# Small molecules in a culture extract of a soil Pseudomonas donghuensis isolate

A Pseudomonas donghuensis strain isolated from Wisconsin soil was cultured in small liquid volume. The culture was extracted with methanol using solid-phase extraction and run by LC-MS/MS, and compounds were named by matching fragment spectra to libraries.

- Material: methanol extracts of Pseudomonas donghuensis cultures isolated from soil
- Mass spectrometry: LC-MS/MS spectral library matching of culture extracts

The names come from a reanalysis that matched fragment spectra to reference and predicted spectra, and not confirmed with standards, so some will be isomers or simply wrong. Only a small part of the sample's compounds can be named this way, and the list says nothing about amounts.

- cyclo(Tyr-Pro)
- Indole-3-acetaldehyde
- Lumichrome
- Phe-C8:0

The matches include cyclo(Tyr-Pro), indole-3-acetaldehyde from tryptophan metabolism, and lumichrome. Phe-C8:0 is an N-octanoyl phenylalanine assignment based on a library match, so the acyl chain isomer is uncertain.